## Homo sapiens DZIP3 – E3 ubiquitin-protein ligase DZIP3 [Q86Y13]

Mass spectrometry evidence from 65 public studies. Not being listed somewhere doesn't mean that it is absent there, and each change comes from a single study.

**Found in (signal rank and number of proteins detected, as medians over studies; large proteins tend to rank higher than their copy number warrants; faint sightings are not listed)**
  vertebra — rank 2200 of 5700 (1 study)
  D283 Med cells — rank 2900 of 9600 (1 study)
  neutrophils — rank 1600 of 2800 (1 study)
  skull — rank 2300 of 5100 (1 study)
  A549-ACE2 cells — rank 2500 of 5100 (1 study)
  pelvis — rank 2600 of 5400 (1 study)
  A549-ACE2 cells (Homo sapiens with Severe acute respiratory syndrome coronavirus 2) — rank 2500 of 5200 (1 study)
  pancreatic tumor — rank 3200 of 7600 (1 study)
  vertebra bone marrow — rank 3100 of 5400 (1 study)
  A549 cells — rank 3900 of 8600 (2 studies, 2000 to 5800)
  pelvis bone marrow — rank 3200 of 5500 (1 study)
  induced pluripotent stem cells — rank 3800 of 7700 (4 studies, 2700 to 4900)
  dentate gyrus — rank 3000 of 4900 (1 study)
  U2OS cells — rank 4000 of 8100 (2 studies, 2800 to 5100)
  embryoid bodies — rank 4100 of 7200 (1 study)
  iPSC-derived midbrain progenitor cells — rank 3900 of 6700 (1 study)
  THP-1 cells — rank 3800 of 6000 (1 study)
  HMC3 cells — rank 4400 of 8200 (1 study)
  PANC-1 cells — rank 4800 of 8200 (2 studies, 4000 to 5500)
  DU145 cells — rank 4200 of 6000 (1 study)
  HCT116 cells — rank 5200 of 9000 (1 study)
  embryonic stem cells — rank 5300 of 9300 (2 studies, 4400 to 6200)
  foreskin fibroblasts — rank 4700 of 7200 (1 study)
  RC-K8 cells — rank 4900 of 7800 (1 study)
  A375 cells — rank 5300 of 9000 (1 study)
  HEK293T cells — rank 5000 of 8000 (6 studies, 3800 to 6500)
  HEK293 cells — rank 5400 of 9000 (2 studies, 4000 to 6700)
  iPSC-derived cardiomyocytes — rank 6200 of 11000 (1 study)
  MAST109 cells — rank 5700 of 8700 (1 study)
  KCNR cells — rank 5700 of 8700 (1 study)
  HAP1 cells — rank 5800 of 9000 (2 studies)
  SH-SY5Y cells — rank 5800 of 9000 (4 studies, 5200 to 6100)
  iPSC-derived neural cells — rank 5700 of 8300 (1 study)
  Mast97 cells — rank 5900 of 8700 (1 study)
  SK-MEL-28 cells — rank 7200 of 11000 (1 study)

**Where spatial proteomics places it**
  Golgi apparatus, including endosome and lysosome (UniProt gives cytoplasm) — HCC827 cells, MCF7 cells, NCI-H322 cells

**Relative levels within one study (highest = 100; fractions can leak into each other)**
  HCC1569 cells 100, HCC1937 cells 81, HCC1187 cells 76, BT-549 cells 72, down to SK-BR-3 cells 33
  induced pluripotent stem cells 100, embryoid bodies 49, foreskin fibroblasts 40
  induced pluripotent stem cells 100, HT-29 cells 27, RKO cells 15
  embryonic stem cells 100, embryoid bodies 79, foreskin fibroblasts 55

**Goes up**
  auxin-induced UPF1 depletion (12 h) vs DMSO — human HCT116 cells with auxin-inducible degron-tagged UPF1 — 1.7-fold (n=3)
  HBO1 overexpression vs empty vector — human HEK293T cells — quantified only in HBO1 overexpression (n=3)
  passage 0 vs day 17 of differentiation — human induced pluripotent stem cells differentiated into keratinocytes in culture — 1.7-fold (n=5)
  day 17 of differentiation vs day 0 iPSCs — human Ff-I01 iPSCs differentiated into hepatocyte-like cells in 2D culture — 5.1-fold (n=2)
  differentiation day 2 (48 h) vs proliferating myoblasts (day -1) — immortalized human KM155C25 skeletal muscle satellite cells — 1.8-fold (n=3)
  differentiation day 3 (72 h) vs proliferating myoblasts (day -1) — immortalized human KM155C25 skeletal muscle satellite cells — 2.1-fold (n=3)
  differentiation day 4 (96 h) vs proliferating myoblasts (day -1) — immortalized human KM155C25 skeletal muscle satellite cells — 2-fold (n=3)
  day 3 vs day 0 of neuronal induction, 2D culture — human ReNcell neural stem cells differentiated into neurons — 1.7-fold (n=2)
  day 8 vs day 0 of neuronal induction, 2D culture — human ReNcell neural stem cells differentiated into neurons — 1.8-fold (n=2)
  day 3 vs day 0 of neuronal induction, 3D culture — human ReNcell neural stem cells differentiated into neurons — 1.9-fold (n=2)
  day 8 vs day 0 of neuronal induction, 3D culture — human ReNcell neural stem cells differentiated into neurons — 1.9-fold (n=2)
  day 18 vs day 0 of neuronal induction, 3D culture — human ReNcell neural stem cells differentiated into neurons — 1.7-fold (n=2)

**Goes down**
  cortical organoids (IDMA medium) vs undifferentiated iPSCs — 10-week cortical organoids differentiated from human induced pluripotent stem cells vs human induced pluripotent stem cells (UCLiOO017-A-1 line) — quantified only in iPSC (n=3)
  covalent PIN1 inhibitor CL41 vs DMSO — cultured human cells — 2.5-fold (n=2)
  covalent PIN1 inhibitor CL71 vs DMSO — cultured human cells — 1.4-fold (n=2)
  covalent PIN1 inhibitor CL74 vs DMSO — cultured human cells — 1.3-fold (n=2)
  embryoid bodies vs iPSCs — embryoid bodies differentiated from human hi12 iPSCs vs human hi12 induced pluripotent stem cells — 2-fold (n=3)
  embryoid body differentiation vs undifferentiated stem cells — embryoid bodies differentiated from human HS980 embryonic stem cells vs human HS980 embryonic stem cells — 1.5-fold (n=3)
  chronic heat stress 39 °C for 1 day vs 37 °C, wild type — human HEK293T cells — 2-fold (n=3)
  chronic heat stress 39 °C for 4 days vs 37 °C, wild type — human HEK293T cells — 2-fold (n=3)
  chronic heat stress 39 °C for 4 days vs 37 °C, Hsp90α knockout — human HEK293T cells — 1.8-fold (n=3)
  narciclasine (24 h) vs DMSO — human HMC3 microglial cells — 1.8-fold (n=3)
  hydrogen peroxide (2 h, lysed 24 h later) vs untreated — proliferative early-passage human IMR90 lung fibroblasts — quantified only in untreated (n=3)
  induced hepatocytes vs iPSCs, both control — induced hepatocytes differentiated from human iPSCs in culture vs human induced pluripotent stem cells — 3.3-fold (n=5)
  Ngn2-induced neurons (18 days) vs hiPSCs — human hiPSC-derived Ngn2-induced neurons vs human hiPSCs — 2.2-fold (n=2)
  day 1 vs day 0 of neuronal differentiation — H9 human embryonic stem cells differentiating into induced neurons by NGN2 induction — 1.5-fold (n=2)
  day 2 vs day 0 of neuronal differentiation — H9 human embryonic stem cells differentiating into induced neurons by NGN2 induction — 1.6-fold (n=2)
  day 4 vs day 0 of neuronal differentiation — H9 human embryonic stem cells differentiating into induced neurons by NGN2 induction — 2.5-fold (n=2)
  day 6 vs day 0 of neuronal differentiation — H9 human embryonic stem cells differentiating into induced neurons by NGN2 induction — 3.1-fold (n=2); this study has 3 more such comparisons
  day 7 of neuronal induction vs undifferentiated iPSCs — human iPSC-derived cells carrying doxycycline-inducible NGN2, cultured feeder-free — 2.2-fold (n=3)
  day 14 of neuronal induction vs undifferentiated iPSCs — human iPSC-derived cells carrying doxycycline-inducible NGN2, cultured feeder-free — 1.9-fold (n=3)
  iPSC 201B7 vs parental dermal fibroblasts — human induced pluripotent stem cells 201B7 vs human dermal fibroblasts HDF1388 in culture — 1.6-fold (n=3)
  iPSC-derived endothelial cells (day 21) vs undifferentiated iPSCs — human iPSC-derived endothelial cells vs human induced pluripotent stem cells — quantified only in iPSC (n=3)
  day 17 of differentiation vs day 0 — human induced pluripotent stem cells differentiated into keratinocytes in culture — 4.7-fold (n=5)
  day 14 of neuronal differentiation vs undifferentiated iPSCs — human KOLF2.1J iPSCs differentiated into neurons in culture — 66-fold (n=5)
  chronic BRAF-inhibitor resistant vs parental, both DMSO-treated — human K029A melanoma cells — 1.5-fold (n=3)
  WEHI-092 (6 h) vs DMSO — human MDA-MB-231 breast cancer cells — quantified only in control 6 h (n=5)
  RMC-7977 (168 h) vs DMSO — human PANC-1 pancreatic cancer cells — 2.2-fold (n=3)
  CTCF degradation by IAA (12 h) vs untreated — human SEM B-cell acute lymphoblastic leukemia cells carrying an auxin-inducible degron on CTCF — 1.3-fold (n=3)
  CTCF degradation by IAA (24 h) vs untreated — human SEM B-cell acute lymphoblastic leukemia cells carrying an auxin-inducible degron on CTCF — 1.7-fold (n=3)
  CTCF degradation by IAA (48 h) vs untreated — human SEM B-cell acute lymphoblastic leukemia cells carrying an auxin-inducible degron on CTCF — 1.5-fold (n=3)

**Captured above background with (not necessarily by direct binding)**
  wild-type TTP-APEX2 pull-down vs GFP-APEX2 pull-down — streptavidin pull-downs of APEX2-labelled proteins from human HEK293 cells expressing APEX2-fused constructs — 4.2-fold (n=3)
  BirA-SMN vs BirA alone — streptavidin pull-downs of biotinylated proteins from human HEK293T cells expressing BirA fusions — quantified only in BirA-SMN (n=3)
  wild-type TTP-APEX2 pull-down vs GFP-APEX2 control — streptavidin pull-downs of APEX2-labelled proteins from doxycycline-induced human HEK293T cells expressing APEX2 fusion constructs — 8.5-fold (n=3)

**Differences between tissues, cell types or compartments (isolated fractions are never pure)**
  fibroblasts vs iPSCs — Homo sapiens — 2.4-fold lower (n=3)
  foreskin fibroblasts vs H9 embryonic stem cells — Homo sapiens — 1.8-fold lower (n=3)
  HT-29 cells vs iPSCs — Homo sapiens — 3.5-fold lower (n=3)
  HUVECs vs iPSCs — Homo sapiens — quantified only in iPSC (n=3)
  RKO cells vs iPSCs — Homo sapiens — 6.2-fold lower (n=3)

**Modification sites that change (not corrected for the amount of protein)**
  K768 acetylation (Q86Y13): MS-275 (3 µM, 24 h) vs untreated — human HAP1 cells — 1.5-fold higher (n=3)
  K824 ubiquitination (GlyGly-Lys) (Q86Y13): SARS-CoV-2 infection (24 h) vs mock — human A549-ACE2 cells — 1.8-fold lower (n=4)
  S1107 phosphorylation (Q86Y13): CT45 siRNA vs control siRNA, carboplatin — human 59M ovarian cancer cells — 1.8-fold higher (n=4)
  S1107 phosphorylation (Q86Y13): 10% serum (10 min) vs untreated — human cardiac myocytes (HCM) in culture — 13-fold lower (n=4)
  S707 phosphorylation (Q86Y13): vvDD-IL2 vaccinia virus infection vs mock — human PANC-1 pancreatic carcinoma cells — 1.7-fold lower (n=4)